## Drosophila melanogaster Cbp80 Nuclear cap-binding protein subunit 1

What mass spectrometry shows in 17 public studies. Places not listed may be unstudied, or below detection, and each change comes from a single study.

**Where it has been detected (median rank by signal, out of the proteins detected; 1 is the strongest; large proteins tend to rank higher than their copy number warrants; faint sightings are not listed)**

* S2R+ cells [no. 960 of 4200 (1 study)]
* embryo [no. 760 of 1600 (1 study)]
* S2 cells [no. 790 of 1400 (1 study)]
* S2 cells (Drosophila melanogaster with Cricket paralysis virus) [no. 800 of 1400 (1 study)]
* preblastoderm embryo extract [no. 1100 of 2500 (1 study)]
* head [no. 2000 of 5300 (3 studies, 1700 to 2200)]
* midgut [no. 1400 of 2400 (1 study)]
* whole body [no. 2400 of 4900 (2 studies, 1600 to 3100)]
* larva [no. 2800 of 5100 (2 studies, 2600 to 3100)]
* prepupa [no. 3700 of 6900 (1 study)]

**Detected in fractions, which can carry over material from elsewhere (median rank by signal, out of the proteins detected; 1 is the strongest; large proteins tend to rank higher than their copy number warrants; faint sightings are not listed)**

* embryo, nucleus [no. 350 of 3600 (1 study)]
* L2-4 cells, final pellet [no. 570 of 3300 (1 study)]
* Kc167 cells, nucleus [no. 980 of 3600 (1 study)]

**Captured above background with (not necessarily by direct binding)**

* oligo-dT polyA+ RNA pull-downs from Drosophila S2 cells | UV crosslinked vs non-crosslinked | 30x (n=3)
* oligo-dT polyA+ RNA pull-downs from Drosophila S2 cells | formaldehyde crosslinked vs non-crosslinked | 28x (n=3)
* nucleic acid affinity pull-downs from lysates of whole Drosophila melanogaster flies | 5' cap0 dsRNA vs 5' hydroxyl dsRNA | 3600x (n=3)

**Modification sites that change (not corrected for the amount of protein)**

* K208 SUMOylation (diGly remnant on lysine) (Q7K4N3): ovaries of adult Drosophila melanogaster, Ni-affinity purified and K-GG enriched | 6xHis-SUMO-TR pull-down vs wild-type control pull-down | 16x higher (n=3)